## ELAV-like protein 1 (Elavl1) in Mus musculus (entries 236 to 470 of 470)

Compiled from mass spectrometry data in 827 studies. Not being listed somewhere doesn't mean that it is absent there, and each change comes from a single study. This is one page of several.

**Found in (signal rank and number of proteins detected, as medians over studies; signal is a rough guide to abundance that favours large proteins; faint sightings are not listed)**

- striatum [#930 of 4900 (10 studies, middle half 810 to 1300)]
- colon tuft cells [#380 of 830 (1 study)]
- subcutaneous white adipose tissue [#1000 of 6100 (3 studies, 940 to 1100)]
- liver-recruited macrophages [#910 of 4600 (1 study)]
- submandibular gland [#840 of 3900 (1 study)]
- colon [#790 of 3300 (12 studies, middle half 630 to 840)]
- dorsal root ganglion [#1200 of 7900 (3 studies, 1000 to 2500)]
- C2C12 myoblasts [#580 of 1700 (1 study)]
- kidney [#1000 of 5100 (26 studies, middle half 910 to 1200)]
- colon secretory progenitor cells [#480 of 1100 (1 study)]
- circle of Willis [#890 of 4000 (1 study)]
- pericytes [#1000 of 5000 (1 study)]
- embryo head [#1200 of 7400 (1 study)]
- sciatic nerve [#1100 of 5500 (6 studies, 980 to 1600)]
- colon epithelial cells [#1000 of 4700 (5 studies, 320 to 2300)]
- embryonic cerebral cortex [#1200 of 6200 (2 studies, 1100 to 1300)]
- prostate [#840 of 3100 (2 studies, 710 to 960)]
- motor cortex [#690 of 2100 (1 study)]
- pancreas [#1300 of 7000 (3 studies, 960 to 1800)]
- aortic root [#760 of 2400 (1 study)]
- gonadal white adipocytes [#1300 of 7600 (1 study)]
- gastric epithelial cells [#1000 of 4400 (1 study)]
- hippocampus [#1000 of 4200 (43 studies, middle half 830 to 1200)]
- cerebral cortex [#1100 of 4500 (15 studies, middle half 930 to 1300)]
- cardiac endothelial cells [#740 of 2100 (1 study)]
- ileum [#640 of 1600 (3 studies, 510 to 880)]
- brain [#1100 of 5000 (44 studies, middle half 880 to 1400)]
- left atrium [#1200 of 5300 (2 studies, 820 to 1500)]
- right atrium [#1200 of 5500 (2 studies, 810 to 1600)]
- lymph node fibroblastic reticular cells [#860 of 2800 (1 study)]
- hippocampal slice culture [#690 of 1800 (1 study)]
- brown adipose tissue [#1100 of 4500 (10 studies, middle half 1000 to 1200)]
- hypothalamus [#1200 of 5000 (8 studies, middle half 1000 to 1300)]
- suprachiasmatic nucleus [#650 of 1500 (1 study)]
- cerebral microvessels [#810 of 2300 (1 study)]
- embryo [#1200 of 5400 (2 studies, 350 to 2100)]
- synovial fluid cells [#960 of 3100 (1 study)]
- kidney cortex [#720 of 1800 (1 study)]
- thalamus [#1600 of 8800 (1 study)]
- brainstem [#1200 of 5000 (2 studies, 880 to 1500)]
- monocytic MDSCs [#750 of 1900 (1 study)]
- liver [#1200 of 4800 (89 studies, middle half 1100 to 1400)]
- bone marrow-derived macrophages (Mus musculus with Mycobacterium avium) [#810 of 2100 (1 study)]
- MPC3 cells [#890 of 2500 (1 study)]
- tendon [#960 of 3000 (2 studies, 560 to 1400)]
- hepatocellular carcinoma tumor [#600 of 1100 (1 study)]
- midbrain [#1300 of 5100 (1 study)]
- muscle [#1100 of 3500 (2 studies, 960 to 1200)]
- cochlea [#670 of 1300 (1 study)]
- tibialis anterior muscle [#1000 of 3000 (1 study)]
- cortical astrocytes [#1200 of 3900 (2 studies, 520 to 1800)]
- GT1-7 cells [#1200 of 3700 (1 study)]
- kidney (Mus musculus with Mouse kidney parvovirus) [#870 of 2100 (1 study)]
- spinal cord [#1100 of 3300 (5 studies, 780 to 1800)]
- cortex [#980 of 2500 (3 studies, 950 to 1100)]
- right ventricle [#1400 of 4900 (3 studies, 870 to 1700)]
- muscle-tendon junction [#1100 of 3400 (1 study)]
- colonic mucus [#780 of 1500 (1 study)]
- N9 microglia [#1600 of 6300 (1 study)]
- saliva [#1100 of 2700 (1 study)]
- cardiomyocytes [#1300 of 3900 (2 studies, 900 to 1700)]
- cornea [#670 of 1000 (2 studies, 570 to 770)]
- heart left ventricle [#1400 of 4600 (4 studies, 650 to 2400)]
- granulosa cells [#1200 of 3200 (1 study)]
- heart [#1400 of 3900 (29 studies, middle half 1100 to 1600)]
- soleus muscle [#1500 of 4500 (6 studies, 1200 to 1800)]
- left ventricle [#1500 of 4800 (5 studies, 920 to 1600)]
- ML-1 cells [#1800 of 7000 (1 study)]
- prefrontal cortex [#1700 of 5600 (4 studies, 1100 to 2300)]
- peripheral nerve [#1200 of 2900 (1 study)]
- full-grown oocytes [#1400 of 3800 (2 studies, 940 to 1800)]
- morula [#1500 of 4300 (2 studies, 1300 to 1700)]
- nucleus accumbens [#1000 of 1900 (3 studies, 690 to 2200)]
- trachea [#840 of 1300 (1 study)]
- renal proximal tubule cells [#1100 of 2000 (1 study)]
- cultured hippocampal neurons [#1600 of 4400 (1 study)]
- quadriceps muscle [#1400 of 3100 (3 studies, 1200 to 1800)]
- diaphragm [#1900 of 6100 (1 study)]
- skeletal muscle [#1500 of 3600 (13 studies, middle half 1200 to 1600)]
- rectus femoris muscle [#1300 of 2700 (1 study)]
- superior mesenteric artery [#1200 of 2400 (1 study)]
- medial prefrontal cortex [#1200 of 2400 (1 study)]
- primary hepatocytes [#1800 of 4900 (2 studies, 1400 to 2200)]
- oocytes [#1600 of 3600 (4 studies, 880 to 2400)]
- gastrocnemius muscle [#1700 of 3800 (4 studies, 1500 to 2000)]
- triceps brachii muscle [#1200 of 2000 (1 study)]
- MH22a cells [#2200 of 6300 (1 study)]
- back skin dermis [#1300 of 1900 (1 study)]
- late 1-cell embryo [#2100 of 5200 (2 studies, 2000 to 2200)]
- reticulocytes [#1300 of 2000 (1 study)]
- MII oocytes [#2200 of 5200 (2 studies, 2100 to 2300)]
- heart infarct border zone [#1700 of 2900 (1 study)]
- ventral tegmental area [#1800 of 3200 (1 study)]
- cerebrospinal fluid [#1800 of 2800 (1 study)]
- late 2-cell embryo [#2800 of 5200 (2 studies, 2600 to 3000)]
- KP-1 cells [#2400 of 3600 (1 study)]
- sperm [#2700 of 4600 (2 studies, 2400 to 3000)]

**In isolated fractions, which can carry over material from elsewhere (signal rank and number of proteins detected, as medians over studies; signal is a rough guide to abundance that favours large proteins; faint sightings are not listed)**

- iKras PDAC cells, RNA-bound proteins (OOPS interface) [#18 of 2200 (1 study)]
- liver, nucleus [#23 of 2800 (1 study)]
- C2C12 cells, nucleus [#37 of 5800 (1 study)]
- brain, nucleus [#28 of 3100 (1 study)]
- pachytene/diplotene/diakinesis spermatocytes, chromatin [#29 of 2000 (1 study)]
- brain, RNA-bound proteins (XRNAX) [#17 of 670 (1 study)]
- brain, pericentric heterochromatin [#47 of 2800 (1 study)]
- leptotene/zygotene spermatocytes, chromatin [#38 of 1700 (1 study)]
- Neuro-2a cells, insoluble fraction [#27 of 800 (1 study)]
- pluripotent stem cells, chromatin [#72 of 5600 (1 study)]
- embryonic stem cells, nucleus [#120 of 4200 (3 studies, 36 to 400)]
- retina, membranes [#140 of 4200 (1 study)]
- embryonic stem cells, chromatin [#130 of 3400 (6 studies, 46 to 190)]
- forebrain excitatory neurons, nucleus [#110 of 2100 (1 study)]
- liver, pericentric heterochromatin [#110 of 2100 (1 study)]
- embryonic stem cells, nuclear extract [#140 of 3200 (2 studies, 120 to 170)]
- hepatic stellate cells, membranes [#170 of 3900 (1 study)]
- retina outer nuclear layer, outer nuclear layer [#160 of 3200 (1 study)]
- stem cells, chromatin [#190 of 4300 (1 study)]
- early differentiated embryonic stem cells, chromatin [#200 of 4200 (1 study)]
- bone marrow neutrophils, neutrophil extracellular traps [#240 of 4600 (1 study)]
- bone marrow, membranes [#320 of 8500 (1 study)]
- mesothelial cells, membranes [#280 of 6000 (1 study)]
- dental epithelium, nucleus [#170 of 2000 (1 study)]
- liver, extracellular matrix [#220 of 2800 (1 study)]
- epiblast stem cells, chromatin [#260 of 4000 (1 study)]
- B16-F10 cells, protein aggregates [#160 of 1400 (1 study)]
- bone marrow neutrophils, neutrophil extracellular traps (Mus musculus with SFTS virus) [#280 of 4200 (1 study)]
- embryonic stem cells, acid-extracted histones [#120 of 720 (2 studies, 71 to 170)]
- embryonic fibroblasts, chromatin gradient fraction 5 [#110 of 570 (1 study)]
- induced regulatory T cells, cell surface [#230 of 2400 (1 study)]
- cortical cultures, culture medium (Mus musculus with Human alphaherpesvirus 1) [#260 of 2600 (1 study)]
- brain endothelial cells, extracellular vesicles [#360 of 4900 (1 study)]
- Matrigel, extracellular matrix [#120 of 460 (1 study)]
- cortical cultures, culture medium [#280 of 2500 (1 study)]
- J774 macrophages, light membranes [#340 of 3100 (1 study)]
- small intestinal epithelial cells, membranes [#490 of 6400 (1 study)]
- cortical neuron soma, soma [#550 of 5800 (1 study)]
- neocortex, polysomes [#320 of 2000 (1 study)]
- testis, 80S ribosomes [#270 of 1400 (1 study)]
- small intestinal epithelial cells, cytosol [#520 of 4900 (1 study)]
- bone marrow-derived dendritic cells, phagosomes [#360 of 2300 (1 study)]
- bone marrow, cytoplasm [#670 of 7300 (1 study)]
- liver, nuclear extract [#670 of 6500 (1 study)]
- hepatic stellate cells, cytosol [#490 of 3100 (1 study)]
- pancreas, soluble fraction [#560 of 4000 (1 study)]
- RAW264.7 cells, phagosomes [#490 of 2800 (1 study)]
- embryonic fibroblasts, chromatin gradient fraction 4 [#410 of 1900 (1 study)]
- kidney, nuclear extract [#830 of 7200 (1 study)]
- C2C12 cells, cytoplasm [#830 of 6900 (1 study)]
- lung, nuclear extract [#880 of 7400 (1 study)]
- frontal cortex, synaptosomes [#560 of 3000 (1 study)]
- retina photoreceptor segments, photoreceptor segments [#580 of 3000 (1 study)]
- embryonic stem cells, cytosol [#610 of 3300 (1 study)]
- mesothelial cells, cytosol [#730 of 4200 (1 study)]
- embryonic fibroblasts, chromatin gradient fraction 2 [#500 of 1900 (1 study)]
- gastrocnemius muscle, soluble fraction [#760 of 4300 (1 study)]
- cerebral cortex, synaptoneurosomes [#1100 of 8600 (1 study)]
- gonadal white adipocytes, culture medium [#1000 of 6900 (1 study)]
- astrocytes, culture medium [#740 of 3400 (1 study)]
- spinal cord, insoluble fraction [#780 of 3800 (1 study)]
- kidney, extracted fraction [#670 of 2300 (1 study)]
- GT1-7 cells, mitochondria [#840 of 3400 (1 study)]
- pancreatic cancer cells, culture medium [#750 of 2800 (1 study)]
- primary hepatocytes, culture medium [#780 of 2900 (1 study)]
- MH-S cells, extracellular vesicles [#980 of 4300 (1 study)]
- brain microvessels, microvascular fragments [#1400 of 9100 (1 study)]
- GT1-7 cells, light organelle pellet [#920 of 3500 (1 study)]
- brain and spinal cord, myelin [#1000 of 4400 (1 study)]
- embryonic fibroblasts, membranes [#980 of 3700 (1 study)]
- cancer-associated fibroblasts, culture medium [#980 of 3400 (1 study)]
- liver, membranes [#990 of 3500 (1 study)]
- T-cell blasts, exosomes [#990 of 3500 (1 study)]
- heart, membranes [#1300 of 4900 (1 study)]
- liver, post-nuclear supernatant [#1100 of 3800 (1 study)]
- heart left ventricle, soluble fraction [#1400 of 5500 (1 study)]
- liver, cytoplasm [#1700 of 6600 (1 study)]
- cerebral cortex, cytosol [#2100 of 8200 (1 study)]
- striatum, synaptosomes [#2100 of 7800 (1 study)]
- hippocampus, cytosol [#2300 of 7800 (1 study)]

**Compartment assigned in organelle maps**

- nucleus [liver, RAW264.7 cells]
- nucleus, non-chromatin [E14TG2a cells]

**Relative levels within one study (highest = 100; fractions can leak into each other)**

- spleen 100, cerebellum 72, telencephalon 69, skeletal muscle 58, down to heart 41
- spleen 100, thymus 92, lung 26, kidney 3
- blastocyst 100, morula 24, 8-cell embryo 18, MII oocytes 15, down to late 2-cell embryo 8
- liver nucleus 100, brain nucleus 90, brain pericentric heterochromatin 58, liver pericentric heterochromatin 26
- microglia 100, cultured microglia 38, BV-2 cells 28
- bone marrow 100, spleen 90, small intestine 78, large intestine 70, down to skeletal muscle 27
- fractions of neural stem cells: nucleus 100, whole 20, cytosol 13
- cerebellum 100, olfactory bulb 72, frontal cortex 60, tectum 57, down to striatum 47
- fractions of 4T1 cells: large extracellular vesicles 100, 2800 g pellet 73, blebbisomes 59, small extracellular vesicles 42, down to motile vesicles 8

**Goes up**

- 8-cell embryo vs 4-cell embryo [mouse oocytes and preimplantation embryos]: 1.9× (n=3)
- blastocyst vs full-grown oocyte [blastocysts from C57BL/6J female x PWK/PhJ male mice, cultured in vitro from 8-cell embryos vs full-grown oocytes of C57BL/6J female mice]: 7.8× (n=2)
- CYLD-deficient vs wild-type, day 4 of reprogramming [mouse embryonic fibroblasts and early iPSC colonies during reprogramming with Yamanaka factors]: 1.7× (n=3)
- unilateral ureteral obstruction vs sham operation [kidney of adult mice]: 2.1× (n=5)
- DEN-induced tumor vs nontumor tissue of DEN-treated mice [mitochondria isolated from liver of adult C3H/HeJ mice]: 3.1× (n=9)
- MYC-driven hepatocellular carcinoma (MYC on) vs normal liver (MYC off) [liver of LAP-tTA/tetO-MYC mice]: 3× (n=9)
- old (19-21 months) vs young adult (3-4 months) [liver of mice]: 1.6× (n=5)
- 4F mini-oocytes (day 21) vs in vivo fully grown oocytes [oocyte-like cells (mini-oocytes) induced in culture from mouse embryonic stem cells vs fully grown oocytes collected from ovaries of mice]: 3.4× (n=3)
- 8F mini-oocytes (day 21) vs in vivo fully grown oocytes [oocyte-like cells (mini-oocytes) induced in culture from mouse embryonic stem cells vs fully grown oocytes collected from ovaries of mice]: 3.4× (n=3)
- 24 h 2D culture of primary hepatocytes vs whole liver [primary hepatocytes isolated from liver of adult male C57BL/6NTac mice and 2D-cultured vs liver of adult male C57BL/6NTac mice]: 3.2× (n=8)
- Pkp2 conditional knockout vs control [right ventricle of mice]: 1.4× (n=5)
- early diplotene vs late pachytene spermatocytes [sorted male germ cells from mouse testis]: 1.5× (n=3)
- smooth muscle-specific LRP1 knockout vs wild type [superior mesenteric artery of 14-week-old mice]: 1.6× (n=4)

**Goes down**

- wild-type C. rodentium-attached cells (6 dpi) vs uninfected [EpCAM+ colonic epithelial cells sorted from distal colon of C57BL/6 mice]: 1.9× (n=3)
- CRM12 C. rodentium-attached cells (6 dpi) vs uninfected [EpCAM+ colonic epithelial cells sorted from distal colon of C57BL/6 mice]: 2.1× (n=3)
- C. rodentium-attached vs non-attached cells, CRM12 infection at 6 dpi [EpCAM+ colonic epithelial cells sorted from distal colon of C57BL/6 mice]: 1.3× (n=3)
- high-fat diet-induced obesity vs chow-fed control [inguinal white adipose tissue of adult male C57BL/6J mice]: 2.5× (n=5)
- differentiated enterocyte-like state (Wnt inhibition with IWP-2) vs crypt-like state (Wnt stimulation with CHIR99021) [mini-gut organoids grown from mouse Lgr5+ intestinal stem cells in Matrigel]: 1.6× (n=3)
- differentiated (Wnt inhibition, IWP-2) vs crypt-like (Wnt stimulation, CHIR99021) [mini-gut organoids grown in Matrigel from mouse Lgr5+ intestinal stem cells]: 1.6× (n=3)
- 4 weeks vs 1 week of age [kidney of C57BL/6J mice]: 1.5× (n=10)
- late 2-cell embryo vs late 1-cell embryo [mouse oocytes and preimplantation embryos]: 1.7× (n=3)
- postnatal day 5 vs day 2 [oocytes isolated from mouse ovaries]: 2× (n=6)
- postnatal day 15 vs day 10 [oocytes isolated from mouse ovaries]: 1.9× (n=6)
- postnatal day 21 vs day 15 [oocytes isolated from mouse ovaries]: 2× (n=6)

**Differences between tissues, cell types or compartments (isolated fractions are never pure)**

- MoVes vs small EVs [extracellular vesicles from mouse 4T1 breast cancer cells]: 4.2× lower (n=3)
- MoVes vs large EVs [extracellular vesicles from mouse 4T1 breast cancer cells]: 12× lower (n=3)
- brain capillary fraction vs whole brain lysate [Mus musculus]: 2.2× lower (n=4)
- isolated brain endothelial cells vs full brain tissue [Mus musculus]: 2.8× higher (n=4)
- cerebellum vs frontal cortex [Mus musculus]: 1.6× higher (n=8)
- dentate gyrus granule cells vs CA pyramidal cells [Mus musculus]: 2.2× higher (n=2)
- nuclear extract vs cytosolic fraction [fractions of E14 mouse embryonic stem cells]: 4.5× higher (n=2)
- heart vs skeletal muscle [Mus musculus]: 1.4× lower (n=4)
- abscess vs cortex, 10 days post infection [Mus musculus]: 13× higher (n=2)
- lung vs kidney [Mus musculus]: 8.5× higher (n=3)
- nucleus vs whole cell input [mouse neural stem cells]: 5× higher (n=4)
- nucleus vs cytosol [mouse neural stem cells]: 7.4× higher (n=4)
- outer nuclear layer vs photoreceptor segments, in control mice [Mus musculus]: 4.2× higher (n=6)
- TIS vs parental cell lysate [Mus musculus T-cell blasts]: 17× lower (n=3)
- exosomes vs parental cell lysate [Mus musculus T-cell blasts]: 5.7× lower (n=3)
- TIS vs parental cell lysate [Mus musculus T-cell blasts]: 5.2× lower (n=3)
- exosomes vs parental cell lysate [Mus musculus T-cell blasts]: 2.4× lower (n=3)

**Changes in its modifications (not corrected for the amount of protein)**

- S202 phosphorylation (P70372): LY2090314 (100 nM, 20 min) vs DMSO [mouse 3T3-L1 adipocytes differentiated in culture]: 1.6× higher (n=4)
- S202 phosphorylation (P70372): antimycin A vs untreated, both insulin-stimulated [mouse 3T3-L1 adipocytes differentiated in culture]: 1.8× lower (n=4)
- S202 phosphorylation (P70372): antimycin A vs untreated, both unstimulated [mouse 3T3-L1 adipocytes differentiated in culture]: 1.8× lower (n=4)
- S202 phosphorylation (P70372): etoposide (0.5 µM, 4 h) vs untreated [mouse embryonic stem cells grown in SILAC medium]: 3.4× lower (n=2)
- S202 phosphorylation (P70372): day 3 vs day 1 after plating, wild-type Erk1 [mouse NIH3T3 cell clones stably expressing human Erk1]: 2.9× lower (n=3)
- S202 phosphorylation (P70372): BVD-523 vs no inhibitor, Erk1 R84S, day 3 [mouse NIH3T3 cell clones stably expressing human Erk1]: 2.8× lower (n=3)